Cavia porcellus PLIN3, Perilipin

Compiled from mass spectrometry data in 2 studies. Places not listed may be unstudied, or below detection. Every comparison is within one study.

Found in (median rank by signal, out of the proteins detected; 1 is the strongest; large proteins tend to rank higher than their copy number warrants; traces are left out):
  choroid [#860 of 6700 (1 study)]
  sclera [#860 of 6100 (1 study)]
  cochlea [#740 of 1300 (1 study)]
  retina [#2200 of 6600 (1 study)]